# Pleurotus ostreatus 60S ribosomal protein L31 (PLEOSDRAFT_1060402)

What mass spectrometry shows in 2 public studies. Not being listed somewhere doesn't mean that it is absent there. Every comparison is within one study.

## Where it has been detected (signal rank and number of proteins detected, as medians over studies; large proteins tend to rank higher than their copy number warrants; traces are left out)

- cultured cells	#60 of 3500 (2 studies, 50 to 71)

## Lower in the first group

- xylose only vs glucose only as carbon source — Pleurotus ostreatus mycelium grown in submerged culture — 1.9× (n=2)
- 70% glucose/30% xylose vs glucose only as carbon source — Pleurotus ostreatus mycelium grown in submerged culture — 1.5× (n=2)
- 30% glucose/70% xylose vs glucose only as carbon source — Pleurotus ostreatus mycelium grown in submerged culture — 1.7× (n=2)